== Protein content of untreated human DU145 prostate cancer cells (rows 1–548 of 6031) ==

DU145 is a human prostate carcinoma cell line derived from a brain metastasis. It grows without androgen and does not depend on the androgen receptor. Whole-cell lysates of untreated cultures were analysed by label-free data-independent mass spectrometry, and served as controls in a study of the deoxyhypusine synthase inhibitor GC7.

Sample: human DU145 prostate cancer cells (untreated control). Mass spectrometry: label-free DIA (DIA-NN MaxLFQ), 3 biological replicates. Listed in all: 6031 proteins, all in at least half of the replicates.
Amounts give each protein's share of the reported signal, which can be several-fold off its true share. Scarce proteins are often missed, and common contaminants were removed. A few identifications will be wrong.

rank,symbol,amount (%),found_in
1,GAPDH,2.7,3/3
2,VIM,2.2,3/3
3,TUBA1C,1.5,3/3
4,ACTB/ACTG1,1.3,3/3
5,PKM,1.2,3/3
6,TUBB,1.2,3/3
7,ENO1,1.2,3/3
8,HSPA8,1.1,3/3
9,PFN1,0.9,3/3
10,EEF1A1/EEF1A1P5,0.87,3/3
11,POTEF/ACTB/ACTG1/…,0.69,3/3
12,LDHA,0.59,3/3
13,HSP90AB1,0.52,3/3
14,EEF2,0.51,3/3
15,PRDX1,0.51,3/3
16,RPS27A/UBA52,0.47,3/3
17,YWHAZ,0.45,3/3
18,LDHB,0.43,3/3
19,ALDOA,0.38,3/3
20,PPIA,0.38,3/3
21,MIF,0.37,3/3
22,ANXA2,0.35,3/3
23,KRT18,0.32,3/3
24,KRT8,0.3,3/3
25,CLIC1,0.3,3/3
26,HNRNPK,0.27,3/3
27,H1-4/H1-2,0.25,3/3
28,EEF1G,0.25,3/3
29,LMNA,0.25,3/3
30,ANXA5,0.24,3/3
31,RAN,0.24,3/3
32,RPS9,0.23,3/3
33,PGK1,0.23,3/3
34,RPSA,0.23,3/3
35,HSP90AA1,0.22,3/3
36,CFL1,0.22,3/3
37,FLNA,0.22,3/3
38,HSPA9,0.22,3/3
39,KRT7,0.22,3/3
40,HNRNPU,0.21,3/3
41,TGM2,0.21,3/3
42,RPS3,0.2,3/3
43,RPL14,0.2,3/3
44,MDH1,0.2,3/3
45,VCP,0.2,3/3
46,RPS16,0.2,3/3
47,RPL18,0.19,3/3
48,HSPD1,0.19,3/3
49,RPL22,0.19,3/3
50,RPL5,0.19,3/3
51,RACK1,0.19,3/3
52,FLNB,0.19,3/3
53,RPS18,0.19,3/3
54,RPL27A,0.18,3/3
55,TFRC,0.18,3/3
56,MSN,0.18,3/3
57,NQO1,0.18,3/3
58,UCHL1,0.18,3/3
59,KRT19,0.18,3/3
60,RPS13,0.18,3/3
61,TKT,0.17,3/3
62,MYOF,0.17,3/3
63,PDIA6,0.17,3/3
64,NME2P1/NME2,0.17,3/3
65,RPS25,0.17,3/3
66,TAGLN2,0.17,3/3
67,RPS10,0.17,3/3
68,HSPA5,0.17,3/3
69,ATP5F1A,0.17,3/3
70,TUBB4A/TUBB/TUBB4B/…,0.17,3/3
71,CLTC,0.17,3/3
72,SLC25A5/SLC25A4/SLC25A6,0.17,3/3
73,VDAC2,0.17,3/3
74,SRSF3,0.17,3/3
75,PTGES3,0.16,3/3
76,H2BC12/H2BC12L/H2BC5/…,0.16,3/3
77,TARS1,0.16,3/3
78,RPS5,0.16,3/3
79,NCL,0.16,3/3
80,VDAC3,0.16,3/3
81,RPL4,0.16,3/3
82,HNRNPC,0.16,3/3
83,PA2G4,0.16,3/3
84,H2AC21,0.16,3/3
85,CKB,0.16,3/3
86,ATP5F1B,0.16,3/3
87,RPL7,0.16,3/3
88,SSRP1,0.16,3/3
89,TPM3/TPM1/TPM4,0.15,3/3
90,KPNB1,0.15,3/3
91,HSP90B1,0.15,3/3
92,UGDH,0.15,3/3
93,RPL30,0.15,3/3
94,GANAB,0.15,3/3
95,DDX39A/DDX39B,0.15,3/3
96,HSPA1L,0.15,3/3
97,G6PD,0.15,3/3
98,RPS15A,0.15,3/3
99,EEF1D,0.14,3/3
100,PCBP1,0.14,3/3
101,RPL12,0.14,3/3
102,SLC25A3,0.14,3/3
103,PLEC,0.14,3/3
104,ITGB1,0.14,3/3
105,LRPPRC,0.14,3/3
106,SET,0.14,3/3
107,CCT8,0.14,3/3
108,ANXA1,0.14,3/3
109,RPS14,0.14,3/3
110,AHNAK,0.14,3/3
111,TPI1,0.14,3/3
112,RPL13,0.14,3/3
113,TXN,0.14,3/3
114,CCT4,0.13,3/3
115,CCT3,0.13,3/3
116,MGST1,0.13,3/3
117,AHCY,0.13,3/3
118,EIF5A,0.13,3/3
119,HNRNPA2B1,0.13,3/3
120,RPL27,0.13,3/3
121,APRT,0.13,3/3
122,RPL26/RPL26L1,0.13,3/3
123,S100A6,0.13,3/3
124,PRDX6,0.13,3/3
125,PABPC1/PABPC3,0.13,3/3
126,RPLP0,0.13,3/3
127,HNRNPA1,0.13,3/3
128,RPS8,0.12,3/3
129,CANX,0.12,3/3
130,RPL6,0.12,3/3
131,TUBB4B,0.12,3/3
132,EIF4A1,0.12,3/3
133,EZR,0.12,3/3
134,RPL11,0.12,3/3
135,STIP1,0.12,3/3
136,RPL7A,0.12,3/3
137,HSPA6,0.11,3/3
138,RPL15,0.11,3/3
139,NCEH1,0.11,3/3
140,WDR1,0.11,3/3
141,EEF1B2,0.11,3/3
142,RPS3A,0.11,3/3
143,CAP1,0.11,3/3
144,DHX9,0.11,3/3
145,XRCC5,0.11,3/3
146,TALDO1,0.11,3/3
147,RPL10A,0.11,3/3
148,SFN,0.11,3/3
149,GLS,0.11,3/3
150,HSPE1,0.11,3/3
151,SOD1,0.11,3/3
152,RANBP1,0.11,3/3
153,RPS2,0.11,3/3
154,GSR,0.1,3/3
155,PARK7,0.1,3/3
156,RAB1A/RAB1B,0.1,3/3
157,LGALS1,0.1,3/3
158,MTHFD1,0.1,3/3
159,HSPA1A/HSPA1B,0.1,3/3
160,GSTO1,0.1,3/3
161,SHMT2,0.1,3/3
162,PGD,0.099,3/3
163,RPS6,0.098,3/3
164,RAB11A/RAB11B,0.098,3/3
165,GPI,0.098,3/3
166,NME1,0.098,3/3
167,MDH2,0.097,3/3
168,LRRC59,0.096,3/3
169,SFPQ,0.095,3/3
170,RPS12,0.094,3/3
171,PSMC1,0.094,3/3
172,PPA1,0.093,3/3
173,CBR1,0.093,3/3
174,RPL9,0.092,3/3
175,P4HB,0.092,3/3
176,DDX5,0.092,3/3
177,PSMA7,0.091,3/3
178,GOT2,0.091,3/3
179,PHB1,0.091,3/3
180,PDIA3,0.091,3/3
181,XRCC6,0.091,3/3
182,PRDX5,0.091,3/3
183,TUBA4A,0.091,3/3
184,ILF2,0.09,3/3
185,RPL31,0.09,3/3
186,EIF6,0.09,3/3
187,CLTCL1/CLTC,0.089,3/3
188,S100A10,0.089,3/3
189,CAPN2,0.089,3/3
190,PRDX3,0.088,3/3
191,TXNDC5,0.088,3/3
192,PCBP2,0.088,3/3
193,PCBP3/PCBP1/PCBP2,0.088,3/3
194,GNA13,0.087,3/3
195,FASN,0.087,3/3
196,IMPDH2,0.087,3/3
197,HNRNPM,0.087,3/3
198,RPS4X,0.086,3/3
199,PSMA1,0.086,3/3
200,HNRNPH1,0.086,3/3
201,H1-5,0.086,3/3
202,TCP1,0.086,3/3
203,SLC3A2,0.085,3/3
204,VAT1,0.085,3/3
205,CALR,0.084,3/3
206,DDOST,0.083,3/3
207,DDX3X/DDX3Y,0.081,3/3
208,SNRPB,0.081,3/3
209,CCT2,0.081,3/3
210,RPS28,0.081,3/3
211,EIF5,0.081,3/3
212,CAPNS1,0.08,3/3
213,UBA1,0.08,3/3
214,RBBP4/RBBP7,0.079,3/3
215,TLN1,0.079,3/3
216,RPS11,0.079,3/3
217,HNRNPD,0.079,3/3
218,KHSRP,0.078,3/3
219,CAPZA1,0.078,3/3
220,RPL8,0.077,3/3
221,DPYSL2,0.077,3/3
222,RPS19,0.076,3/3
223,EIF3A,0.076,3/3
224,RPS20,0.075,3/3
225,CSE1L,0.075,3/3
226,EIF3B,0.074,3/3
227,RPL36,0.074,3/3
228,PGAM1,0.074,3/3
229,CCT6A,0.074,3/3
230,SUB1,0.073,3/3
231,RPL18A,0.073,3/3
232,H4C1,0.073,3/3
233,PSMD2,0.073,3/3
234,PSMA4,0.072,3/3
235,EIF2S3/EIF2S3B,0.072,3/3
236,PSMA6,0.072,3/3
237,UAP1,0.071,3/3
238,CAND1,0.071,3/3
239,AHSA1,0.07,3/3
240,KPNA2,0.07,3/3
241,CSTB,0.07,3/3
242,TMX1,0.07,3/3
243,CS,0.069,3/3
244,ARHGDIA,0.069,3/3
245,RPL23A,0.068,3/3
246,RPS7,0.068,3/3
247,HLA-A,0.068,3/3
248,ACTN4,0.068,3/3
249,SLC25A4/SLC25A6,0.067,3/3
250,RPS23,0.067,3/3
251,ACLY,0.067,3/3
252,PPP2R1A,0.067,3/3
253,SRSF7,0.067,3/3
254,HSPA4,0.067,3/3
255,RPS21,0.067,3/3
256,SQOR,0.067,3/3
257,PTBP1,0.066,3/3
258,ANXA7,0.066,3/3
259,IQGAP1,0.065,3/3
260,PLS3,0.065,3/3
261,MYH9,0.065,3/3
262,YWHAE,0.065,3/3
263,YWHAG,0.065,3/3
264,PHB2,0.065,3/3
265,MARS1,0.065,3/3
266,RAP1B/RAP1A,0.065,3/3
267,FABP5,0.065,3/3
268,NACA,0.064,3/3
269,RPL13A,0.064,3/3
270,RPL34,0.064,3/3
271,PSMB1,0.064,3/3
272,VARS1,0.064,3/3
273,GLO1,0.064,3/3
274,MT-CO2,0.064,3/3
275,UBE2N,0.064,3/3
276,ANXA3,0.063,3/3
277,MYL12B/MYL12A,0.063,3/3
278,PSMB2,0.063,3/3
279,ABCE1,0.062,3/3
280,HNRNPF,0.062,3/3
281,VCL,0.062,3/3
282,SIDT2,0.062,2/3
283,TXNDC17,0.061,3/3
284,VDAC1,0.061,3/3
285,ATIC,0.061,3/3
286,IPO5,0.061,3/3
287,FKBP3,0.061,3/3
288,ILF3,0.061,3/3
289,EFHD2,0.061,3/3
290,PSMB4,0.061,3/3
291,MCM5,0.061,3/3
292,ATP5MG,0.06,3/3
293,SNRPD1,0.06,3/3
294,PSMA3,0.06,3/3
295,EIF2S1,0.06,3/3
296,CFL2,0.06,3/3
297,RPL19,0.06,3/3
298,PEBP1,0.06,3/3
299,ARPC4,0.06,3/3
300,NAMPT,0.06,3/3
301,DARS1,0.06,3/3
302,SND1,0.059,3/3
303,MCM3,0.059,3/3
304,RPL3,0.059,3/3
305,IARS1,0.059,3/3
306,FUBP1,0.059,3/3
307,SRSF1,0.059,3/3
308,DDX21,0.059,3/3
309,FSCN1,0.058,3/3
310,TUFM,0.058,3/3
311,H2AC4/H2AC20/H2AC18/…,0.058,3/3
312,YWHAQ,0.058,3/3
313,SF3B3,0.057,3/3
314,VAPA,0.057,3/3
315,GART,0.057,3/3
316,GLRX3,0.057,3/3
317,CCT7,0.057,3/3
318,ACTBL2,0.056,3/3
319,CCT5,0.056,3/3
320,ERP29,0.056,3/3
321,MAT2A,0.056,3/3
322,STMN1,0.056,3/3
323,PDIA4,0.056,3/3
324,GMPS,0.056,3/3
325,RNH1,0.055,3/3
326,SNRNP70,0.055,3/3
327,LASP1,0.055,3/3
328,RPL23,0.055,3/3
329,RPN1,0.055,3/3
330,PHGDH,0.054,3/3
331,EIF4A2,0.054,3/3
332,DDX17,0.054,3/3
333,HNRNPDL,0.054,3/3
334,RAB7A,0.054,3/3
335,ETF1,0.054,3/3
336,EIF3C,0.053,3/3
337,ARF1,0.053,3/3
338,TRAP1,0.053,3/3
339,PPP2CB/PPP2CA,0.053,3/3
340,RAC2/RAC1,0.053,3/3
341,TSPO,0.053,3/3
342,SYNCRIP,0.052,3/3
343,PNP,0.052,3/3
344,PSAT1,0.052,3/3
345,NAP1L1,0.052,3/3
346,NNMT,0.052,3/3
347,ITGA3,0.051,3/3
348,PRMT1,0.051,3/3
349,PPIB,0.051,3/3
350,RAC1,0.051,3/3
351,PFN2,0.051,3/3
352,AKR1B1,0.051,3/3
353,MCM7,0.051,3/3
354,PTGR1,0.051,3/3
355,PAFAH1B2,0.05,3/3
356,PSMB6,0.05,3/3
357,PAICS,0.05,3/3
358,PSMC6,0.05,3/3
359,PRPF19,0.05,3/3
360,CACYBP,0.05,3/3
361,ATP1A1,0.05,3/3
362,PSMC2,0.049,3/3
363,PSME3,0.049,3/3
364,RUVBL1,0.049,3/3
365,EIF4A3,0.049,3/3
366,ADK,0.049,3/3
367,FEN1,0.049,3/3
368,ASPH,0.049,3/3
369,ALDOC,0.049,3/3
370,TCEA1,0.049,3/3
371,GDI2,0.049,3/3
372,GSTP1,0.049,3/3
373,KARS1,0.049,3/3
374,ANP32A,0.049,3/3
375,DPYSL3,0.048,3/3
376,MATR3,0.048,3/3
377,VPS35,0.048,3/3
378,EIF2S2,0.048,3/3
379,SNRPD2,0.048,3/3
380,TMEM109,0.048,3/3
381,ACTR3,0.047,3/3
382,NPM1,0.047,3/3
383,RPL17,0.047,3/3
384,ARL6IP5,0.047,3/3
385,RPS4Y1/RPS4X/RPS4Y2,0.047,3/3
386,COPB2,0.047,3/3
387,HMGB3,0.047,3/3
388,RPS26/RPS26P11,0.047,3/3
389,EIF4B,0.047,3/3
390,GSS,0.047,3/3
391,RPL29,0.046,3/3
392,PUF60,0.046,3/3
393,PARP1,0.046,3/3
394,AARS1,0.046,3/3
395,PCNA,0.046,3/3
396,PFKP,0.046,3/3
397,PML,0.046,3/3
398,DLST,0.046,3/3
399,SNRPE,0.046,3/3
400,PSMB7,0.045,3/3
401,PLIN3,0.045,3/3
402,HYOU1,0.045,3/3
403,RBM39,0.045,3/3
404,RAB11B,0.045,3/3
405,HM13,0.045,3/3
406,GARS1,0.045,3/3
407,PAK2,0.045,3/3
408,EIF3F,0.045,3/3
409,TXNRD1,0.045,3/3
410,G3BP1,0.045,3/3
411,NPEPPS,0.045,3/3
412,NSUN2,0.044,3/3
413,RPL24,0.044,3/3
414,MCM6,0.044,3/3
415,EIF3K,0.043,3/3
416,ATP5PO,0.043,3/3
417,IPO7,0.043,3/3
418,SERPINB6,0.043,3/3
419,PRKDC,0.043,3/3
420,MCM2,0.043,3/3
421,RBMX/RBMXL1,0.043,3/3
422,OLA1,0.043,3/3
423,EPB41L2,0.043,3/3
424,NME2,0.043,3/3
425,LAP3,0.043,3/3
426,CTSD,0.042,3/3
427,NUDT5,0.042,3/3
428,PRDX2,0.042,3/3
429,CTTN,0.042,3/3
430,DHX15,0.042,3/3
431,RUVBL2,0.042,3/3
432,TRA2B,0.042,3/3
433,STOML2,0.042,3/3
434,RPN2,0.042,3/3
435,PSMC4,0.042,3/3
436,ANXA4,0.042,3/3
437,ACP1,0.042,3/3
438,OTUB1,0.041,3/3
439,WARS1,0.041,3/3
440,SDC1,0.041,3/3
441,MYO1C,0.041,3/3
442,HLA-C,0.041,3/3
443,ATP5F1C,0.041,3/3
444,COPA,0.041,3/3
445,SSR4,0.041,3/3
446,ESYT1,0.041,3/3
447,RPL35A,0.041,3/3
448,CAD,0.041,3/3
449,ATP2A1/ATP2A2,0.041,3/3
450,DYNC1H1,0.041,3/3
451,FDPS,0.04,3/3
452,RPL38,0.04,3/3
453,BLVRA,0.04,3/3
454,CTSB,0.04,3/3
455,SQSTM1,0.04,3/3
456,DNAJB4,0.04,3/3
457,TRIM28,0.04,3/3
458,SPTAN1,0.04,3/3
459,SYPL1,0.04,3/3
460,BSG,0.04,3/3
461,SEPTIN2,0.04,3/3
462,PSMB3,0.04,3/3
463,TECR,0.04,3/3
464,MYDGF,0.04,3/3
465,DSTN,0.04,3/3
466,LMNB2,0.04,3/3
467,ELAVL1,0.039,3/3
468,SLC25A6,0.039,3/3
469,PSMA2,0.039,3/3
470,PSMD5,0.039,3/3
471,PSMC5,0.039,3/3
472,SORD,0.039,3/3
473,HSD17B4,0.039,3/3
474,ADAR,0.039,3/3
475,YBX1,0.039,3/3
476,SUPT16H,0.039,3/3
477,SURF4,0.039,3/3
478,ARPC2,0.038,3/3
479,TMEM33,0.038,3/3
480,PRKCSH,0.038,3/3
481,EIF4G1,0.038,3/3
482,PAFAH1B3,0.038,3/3
483,DHCR7,0.038,3/3
484,ACOT7,0.038,3/3
485,ATP1B3,0.038,3/3
486,ACADVL,0.038,3/3
487,APEX1,0.038,3/3
488,BOLA2,0.038,3/3
489,ASNS,0.038,3/3
490,PSMC3,0.038,3/3
491,PSMD11,0.037,3/3
492,TPT1,0.037,3/3
493,CPSF7,0.037,3/3
494,S100A11,0.037,3/3
495,STAT3,0.037,3/3
496,SARNP,0.037,3/3
497,EPRS1,0.037,3/3
498,LARS1,0.037,3/3
499,HDGF,0.037,3/3
500,RECQL,0.037,3/3
501,SPTBN1,0.037,3/3
502,TNPO1,0.037,3/3
503,TUBB3,0.036,3/3
504,PFAS,0.036,3/3
505,HSPB1,0.036,3/3
506,BAG2,0.036,3/3
507,ANXA6,0.036,3/3
508,SCFD1,0.036,3/3
509,ICAM1,0.036,3/3
510,CAPZB,0.036,3/3
511,CDK1,0.036,3/3
512,U2AF2,0.036,3/3
513,TOP1,0.036,3/3
514,MAT2B,0.036,3/3
515,RARS1,0.036,3/3
516,SKIC8,0.036,3/3
517,PYGL,0.035,3/3
518,FUS,0.035,3/3
519,HNRNPUL1,0.035,3/3
520,ST13/ST13P5,0.035,3/3
521,U2AF1,0.035,3/3
522,HNRNPL,0.035,3/3
523,DEK,0.035,3/3
524,XPO1,0.035,3/3
525,SLIRP,0.035,3/3
526,ACTN1,0.035,3/3
527,SEPTIN9,0.034,3/3
528,TPD52L2,0.034,3/3
529,NONO,0.034,3/3
530,ATP2A2,0.034,3/3
531,MCM4,0.034,3/3
532,EWSR1,0.034,3/3
533,CORO1C,0.034,3/3
534,DDX6,0.034,3/3
535,SLC2A1,0.034,3/3
536,SF3B1,0.034,3/3
537,EFTUD2,0.033,3/3
538,CMPK1,0.033,3/3
539,LGALS3,0.033,3/3
540,COX4I1,0.033,3/3
541,HADHA,0.033,3/3
542,OAT,0.033,3/3
543,BZW2,0.033,3/3
544,USP14,0.033,3/3
545,USP5,0.033,3/3
546,FKBP2,0.033,3/3
547,UBE2V1/UBE2V2,0.033,3/3
548,RPL35,0.033,3/3

Glycolytic enzymes, cytoskeletal proteins, translation elongation factors and chaperones lead the list, as expected for a cultured cancer line. Vimentin ranks near the top alongside the simple-epithelial keratins 8 and 18, which reflects the mixed epithelial and mesenchymal character of DU145 cells.